Title: NUDT9 – Nudix hydrolase 9, Gallus gallus [F1NSM1]

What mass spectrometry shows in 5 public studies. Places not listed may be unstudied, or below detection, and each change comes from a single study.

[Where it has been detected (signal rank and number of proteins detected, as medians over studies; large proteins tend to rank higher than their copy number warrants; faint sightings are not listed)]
• midbrain  #1800 of 5800 (1 study)
• brain  #2900 of 6300 (1 study)
• liver  #3100 of 5300 (1 study)
• bursa of Fabricius (Gallus gallus with Reticuloendotheliosis virus)  #3700 of 5600 (1 study)
• chondrogenic micromass culture  #3800 of 5900 (1 study)

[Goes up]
• day 6 vs day 1 of chondrogenic culture — chondrogenic micromass cultures from chicken embryonic limb bud chondroprogenitor cells — 2× (n=3)